Title: DSE4 (Glucan endo-1,3-beta-D-glucosidase 1) in Saccharomyces cerevisiae [P53753]

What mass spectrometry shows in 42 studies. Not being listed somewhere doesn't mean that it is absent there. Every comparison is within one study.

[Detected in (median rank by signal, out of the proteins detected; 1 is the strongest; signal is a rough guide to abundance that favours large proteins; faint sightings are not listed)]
* colonies [#620 of 2500 (1 study)]
* cultured cells [#1600 of 3400 (40 studies, middle half 1100 to 2000)]

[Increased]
* 37 °C for 30 min then recovery at 25 °C vs 25 °C, in soluble fraction of Saccharomyces cerevisiae cultures: 3.4x (n=3)
* 42 °C for 30 min then recovery at 25 °C vs 25 °C, in soluble fraction of Saccharomyces cerevisiae cultures: 4.1x (n=3)
* 12 °C vs 30 °C, in Saccharomyces cerevisiae bioethanol strain Ethanol Red grown in anaerobic glucose-limited chemostats: 10x (n=3)
* desiccated and rehydrated soluble fraction vs total lysate, in clarified lysate of Saccharomyces cerevisiae BY4742 cells from log-phase culture: 1.7x (n=3)

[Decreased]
* psr1 psr2 double deletion vs wild type, in Saccharomyces cerevisiae P1 strain colonies grown 4 days on GMA medium: 1.6x (n=3)
* tunicamycin (4 h) vs untreated, in wild-type Saccharomyces cerevisiae cells grown in SCD medium: 2.1x (n=4)
* 2 h recovery vs YPE growth, wild type, in Saccharomyces cerevisiae cells: 1.9x (n=3)
* 2 h glycerol at 37°C vs glucose, wild type, in Saccharomyces cerevisiae BY4741 cells: 1.6x (n=4)
* pho81 deletion vs wild type, both under phosphate starvation, in Saccharomyces cerevisiae W303-derived yeast cells: 1.7x (n=3)
* atg13 pho81 double deletion vs wild type, both under phosphate starvation, in Saccharomyces cerevisiae W303-derived yeast cells: 1.6x (n=3)
* atg13 deletion vs wild type, both under nitrogen starvation, in Saccharomyces cerevisiae W303-derived yeast cells: 2x (n=3)
* atg13 pho81 double deletion vs wild type, both under nitrogen starvation, in Saccharomyces cerevisiae W303-derived yeast cells: 2.2x (n=3)
* ethanol vs glucose as carbon source, wild type, in Saccharomyces cerevisiae cells: 1.9x (n=4)